# Large ribosomal subunit protein eL22 (RPL22), Equus caballus

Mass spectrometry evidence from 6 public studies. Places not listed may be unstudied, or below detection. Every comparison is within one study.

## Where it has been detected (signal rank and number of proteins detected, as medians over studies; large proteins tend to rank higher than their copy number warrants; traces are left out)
* articular cartilage	#91 of 3000 (1 study)
* endometrium	#240 of 2000 (1 study)
* superficial digital flexor tendon	#420 of 4600 (1 study)
* common digital extensor tendon	#490 of 3800 (1 study)
* deep digital flexor tendon	#510 of 3900 (1 study)
* myofibroblasts	#670 of 3200 (1 study)
* right ventricle	#1000 of 4600 (1 study)
* left atrium	#1200 of 3800 (2 studies, 940 to 1500)
* left ventricle	#1400 of 3600 (2 studies, 1100 to 1800)
* right atrium	#1500 of 3900 (2 studies, 1400 to 1600)